## PC 36:6

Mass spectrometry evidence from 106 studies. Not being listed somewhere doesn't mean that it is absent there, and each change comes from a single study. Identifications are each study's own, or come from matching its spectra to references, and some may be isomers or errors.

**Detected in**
* blood plasma (Homo sapiens)	16 studies
* liver (Mus musculus)	11 studies
* blood serum (Homo sapiens)	10 studies
* blood plasma (Mus musculus)	10 studies
* blood plasma (Rattus norvegicus)	4 studies
* brain (Mus musculus)	3 studies
* blood serum (Mus musculus)	3 studies
* retina (Mus musculus)	3 studies
* heart (Mus musculus)	3 studies
* blood serum (Rattus norvegicus)	3 studies
* liver (Rattus norvegicus)	3 studies
* Huh-7 Lok cells (Homo sapiens)	2 studies
* skeletal muscle (Mus musculus)	2 studies
* kidney (Mus musculus)	2 studies
* sciatic nerve (Mus musculus)	2 studies
* lung airways (Mus musculus)	2 studies
* lung (Mus musculus)	2 studies
* eggs (Aedes albopictus)	1 study
* leaf (Arabidopsis thaliana)	1 study
* root (Arabidopsis thaliana)	1 study
* blood serum (Bos taurus)	1 study
* skeletal muscle (Danio rerio)	1 study
* HEK293 cells (Homo sapiens)	1 study
* MDA-MB-468 cells (Homo sapiens)	1 study
* Huh7 cells (Homo sapiens)	1 study
* GSC 8-11 cells (Homo sapiens)	1 study
* pancreatic cyst fluid (Homo sapiens)	1 study
* skeletal muscle (Homo sapiens)	1 study
* muscle (Homo sapiens)	1 study
* K562 cells (Homo sapiens)	1 study
* iPSC-derived cardiomyocytes (Homo sapiens)	1 study
* BT-549 cells (Homo sapiens)	1 study
* melanoma xenograft tumor (Homo sapiens with Mus musculus)	1 study
* prostate (Homo sapiens)	1 study
* 22Rv1 cells (Homo sapiens)	1 study
* induced pluripotent stem cells (Homo sapiens)	1 study
* pluripotent stem cells (Homo sapiens)	1 study
* definitive endoderm (Homo sapiens)	1 study
* anterior foregut endoderm (Homo sapiens)	1 study
* lung progenitor cells (Homo sapiens)	1 study
* hepatocytes (Homo sapiens)	1 study
* umbilical cord blood plasma (Homo sapiens)	1 study
* cord blood plasma (Homo sapiens)	1 study
* adipose stem cells (Homo sapiens)	1 study
* A375 cells (Homo sapiens)	1 study
* U2OS cells (Homo sapiens)	1 study
* feces (Homo sapiens)	1 study
* MIA PaCa-2 cells (Homo sapiens)	1 study
* PANC-1 cells (Homo sapiens)	1 study
* blood (Homo sapiens)	1 study
* peritoneal fluid (Homo sapiens)	1 study
* foreskin fibroblasts (Homo sapiens)	1 study
* foreskin fibroblasts (Homo sapiens with Human betaherpesvirus 5)	1 study
* HT-1080 cells (Homo sapiens)	1 study
* A549 cells (Homo sapiens)	1 study
* juvenile whole animal (Metacarcinus magister)	1 study
* whole animal (Metacarcinus magister)	1 study
* C2C12 cells (Mus musculus)	1 study
* adrenal gland (Mus musculus)	1 study
* brown adipose tissue (Mus musculus)	1 study
* ear skin (Mus musculus)	1 study
* eye (Mus musculus)	1 study
* small intestine (Mus musculus)	1 study
* testis (Mus musculus)	1 study
* proximal small intestine (Mus musculus)	1 study
* distal small intestine (Mus musculus)	1 study
* gastric antrum (Mus musculus)	1 study
* gastric corpus (Mus musculus)	1 study
* dorsal root ganglion (Mus musculus)	1 study
* gastroesophageal junction (Mus musculus)	1 study
* CH12 cells (Mus musculus)	1 study
* lung (Mus musculus with Mycobacterium tuberculosis)	1 study
* spinal cord (Mus musculus)	1 study
* heart ventricle (Mus musculus)	1 study
* mPDAC1 cells (Mus musculus)	1 study
* pancreatic cancer cells (Mus musculus)	1 study
* blood serum (Oncorhynchus mykiss)	1 study
* supraspinatus muscle (Rattus norvegicus)	1 study
* distal colon (Rattus norvegicus)	1 study
* colon (Rattus norvegicus)	1 study
* intestinal neoplasm (Rattus norvegicus)	1 study
* hippocampus (Rattus norvegicus)	1 study
* gastrocnemius muscle (Rattus norvegicus)	1 study
* heart (Rattus norvegicus)	1 study
* kidney (Rattus norvegicus)	1 study
* lung (Rattus norvegicus)	1 study

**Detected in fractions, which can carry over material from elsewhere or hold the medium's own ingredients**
* endometrial mesenchymal stem cells, culture medium (Homo sapiens)	1 study
* skeletal muscle, mitochondria (Homo sapiens)	1 study
* frontal cortex, extracellular vesicles (Homo sapiens)	1 study
* gastric antrum, isolated glands (Mus musculus)	1 study
* gastric corpus, isolated glands (Mus musculus)	1 study
* skeletal muscle, mitochondria (Mus musculus)	1 study
* kidney cortex, mitochondria (Rattus norvegicus)	1 study

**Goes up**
* diet reversal to 10% fat vs continued high-fat diet, at 24 weeks, in blood plasma of male C57BL/6 mice: 1.7x (n=8)
* diet-induced obesity vs lean, in blood plasma of male Wistar rats: 3x (n=4)
* long-chain triglyceride ketogenic diet vs control diet, in plasma of mice bearing WM3311 human melanoma xenografts: 2x (n=10)
* LCT-MCT ketogenic diet vs control diet, in plasma of mice bearing WM3311 human melanoma xenografts: 2.1x (n=10)
* LCT-MCT ketogenic diet vs control diet, in plasma of mice bearing WM47 human melanoma xenografts: 1.6x (n=7)
* deoxycholic acid in drinking water vs plain water, both on chow diet, in serum of adult male C57BL/6 mice: 1.9x (n=11)
* diet-induced obesity vs lean, in blood serum of male Wistar rats: 3.3x (n=5)
* whole-body Gclc knockout vs wild type, both tamoxifen-treated, in serum of adult mice: 1.6x (n=4)
* eleostearic acid (25 µM, 8 h) vs vehicle, both with non-targeting siRNA, in human BT-549 breast cancer cells: 11x (n=3)
* eleostearic acid (25 µM, 8 h) vs vehicle, both with ACSL1 siRNA, in human BT-549 breast cancer cells: 11x (n=3)
* fish oil vs control, in colon of rats: 3.1x (n=3)
* fish oil vs no fish oil, without tumor, in distal colon of rats: 65x (n=3)
* fish oil vs no fish oil, with tumor, in distal colon of rats: 5.7x (n=3)
* Fads2 knockout vs wild type, in liver of 8-10 week old male C57BL/6J mice: 1.7x (n=3)
* LPS (5 h) vs vehicle, in liver of pregnant mice at gestational day 17: 1.6x (n=7)
* trans-fatty-acid vs cis-fatty-acid high-fat diet, in liver of Ldlr-/- mice: 1.5x (n=10)
* 12 weeks after Mycobacterium tuberculosis infection vs uninfected, in lung of adult female BALB/c mice: 1.7x (n=5)
* house dust mite sensitization vs saline, filtered air, in microdissected lung airways of adult male BALB/c mice: 1.5x (n=8)

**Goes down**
* diabetic (type 1 diabetes) vs non-diabetic, in plasma of 36-week-old non-obese diabetic (NOD) mice: 1.7x (n=30)
* high-fat diet vs control diet, at 24 weeks, in blood plasma of male C57BL/6 mice: 2.1x (n=8)
* isoproterenol-induced myocardial ischemia vs control, in plasma of male Sprague-Dawley rats: 1.9x (n=6)
* SCD inhibitor CAY10566 vs vehicle, both on low oleic acid diet, in blood plasma of B16F10 melanoma-bearing C57BL/6 mice: 2.1x (n=6)
* high-fat diet vs low-fat control diet, before meal, in blood plasma of rats fed a high-fat diet vs blood plasma of rats fed a low-fat control diet: 7.1x (n=10)
* high-fat diet vs low-fat control diet, after meal, in blood plasma of rats fed a high-fat diet vs blood plasma of rats fed a low-fat control diet: 13x (n=10)
* alkylglycerol diet vs standard chow, in non-transgenic mice, in blood plasma of 26-week-old female mice: 1.6x (n=11)
* alkylglycerol diet vs standard chow, in dilated cardiomyopathy, in blood plasma of 26-week-old male mice: 1.7x (n=8)
* streptozotocin-induced diabetes (16 weeks) vs non-diabetic vehicle, in blood plasma of adult male FVB/NJ mice: 2.9x (n=6)
* high-fat diet vs chow diet, both with plain water, in serum of adult male C57BL/6 mice: 3.1x (n=11)
* Sob-AM2 chow vs control chow in Cre-positive mice, 18 weeks after tamoxifen, in serum of Plp1-iCKO-Myrf mice: 2.2x (n=8)
* high fat diet vs control diet, in Chchd10 S55L mutant mice, in serum of 250-day-old female mice: 2x (n=6)
* dilated cardiomyopathy vs non-transgenic, both on standard chow, in ventricles of 26-week-old female mice: 1.7x (n=8)
* alpha-eleostearic acid (50 uM, 24 h) vs vehicle, in RPMI, in mouse pancreatic ductal adenocarcinoma mPDAC1 cells cultured in RPMI: 1.7x (n=3)
* alpha-eleostearic acid (50 uM, 24 h) vs vehicle, in TIFM, in mouse pancreatic ductal adenocarcinoma mPDAC1 cells cultured in tumor interstitial fluid medium (TIFM): 2.9x (n=3)
* alpha-eleostearic acid (50 uM, 24 h) vs vehicle, in TIFM plus arginine, in mouse pancreatic ductal adenocarcinoma mPDAC1 cells cultured in TIFM supplemented with arginine (1.149 mM): 2.3x (n=3)
* tung oil-BSA vs fatty acid-free BSA, cells in TIFM, in mouse mPDAC1 pancreatic cancer cells cultured in TIFM (tumor interstitial fluid medium): 1.7x (n=3)
* dimerizer (24 h) vs untreated, in human U2OS osteosarcoma cells expressing Dmr-PERK: 1.8x (n=3)

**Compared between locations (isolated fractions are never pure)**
* cord blood vs first trimester maternal plasma, in Homo sapiens: 2.3x lower (n=44)